## Escherichia coli Probable [Fe-S]-dependent transcriptional repressor (feoC)

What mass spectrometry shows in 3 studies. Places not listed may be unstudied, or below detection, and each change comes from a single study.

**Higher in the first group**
* uropathogenic Escherichia coli CFT073 cells grown in MOPS glucose minimal medium | fur deletion vs wild type, anaerobic growth | 11-fold (n=3)
* uropathogenic Escherichia coli CFT073 cells grown in MOPS glucose minimal medium | fur ryhB double deletion vs wild type, anaerobic growth | 25-fold (n=3)
* Escherichia coli BW25113 cells grown anaerobically in LB with nitrate | 2,2'-dipyridyl (iron chelation) vs no chelator, in tusA deletion | quantified only in ΔtusA + dipyridyl (n=3)

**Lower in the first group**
* soluble fraction of E. coli delta metC cells grown in minimal medium to stationary phase | Resc4 expression vs natural metC expression | quantified only in metC soluble (n=3)